# DRG3 (Developmentally-regulated G-protein 3) in Arabidopsis thaliana

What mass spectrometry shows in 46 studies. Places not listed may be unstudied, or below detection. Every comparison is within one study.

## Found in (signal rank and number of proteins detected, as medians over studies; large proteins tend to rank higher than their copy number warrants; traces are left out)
  embryo  rank 470 of 1900 (1 study)
  seed  rank 1100 of 4600 (2 studies, 920 to 1400)
  root  rank 1500 of 5700 (6 studies, 1200 to 4000)
  mature pollen  rank 1300 of 3700 (1 study)
  cell suspension culture  rank 1700 of 4800 (1 study)
  seedling  rank 1600 of 4300 (17 studies, middle half 1300 to 1900)
  rosette  rank 1600 of 3800 (3 studies, 1300 to 1800)
  dry seed  rank 1600 of 2800 (1 study)
  shoot  rank 2000 of 4400 (5 studies, 1300 to 2400)
  leaf  rank 2000 of 3200 (3 studies, 1500 to 2100)
  cultured cells  rank 2100 of 3500 (3 studies, 1000 to 2100)
  whole plant  rank 2900 of 4600 (5 studies, 1500 to 4300)

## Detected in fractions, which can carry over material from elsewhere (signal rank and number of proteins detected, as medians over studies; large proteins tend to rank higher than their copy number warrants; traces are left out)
  cultured cells, clathrin-coated vesicles  rank 560 of 3400 (1 study)
  seed, polysomes  rank 950 of 5300 (1 study)
  seed, monosomes  rank 1500 of 6300 (1 study)
  cell suspension culture, soluble fraction  rank 1700 of 6000 (1 study)

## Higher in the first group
  Arabidopsis thaliana suspension cell cultures | phosphate vs phosphate-starved | 1.8x (n=4)

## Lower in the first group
  seeds of Arabidopsis thaliana Col-0 | 48 h vs 26 h after imbibition | 1.9x (n=3)
  whole seedlings of Arabidopsis thaliana Col-0 grown 3 days in the dark | 72 h white light vs 0 h (etiolated) | 1.5x (n=3)
  Arabidopsis thaliana Col-0 plants | carbon starvation vs control with carbon | 7x (n=4)
  Arabidopsis thaliana Col-0 plants | nitrogen starvation vs control with nitrogen | 2.4x (n=4)
  Arabidopsis thaliana plants | nitrogen starvation vs control with nitrogen, in atg5 knockout | 2.8x (n=4)
  Arabidopsis thaliana plants | carbon starvation vs control with carbon, in atg7 knockout | 3.8x (n=4); this study has 3 more such comparisons

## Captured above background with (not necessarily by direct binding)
  AtGRP7 RNA-bait pull-downs from nuclear protein extract of Arabidopsis thaliana seedlings vs empty-bead pull-downs from nuclear protein extract of Arabidopsis thaliana seedlings | AtGRP7 RNA bait pull-down vs empty beads | 2.4x (n=4)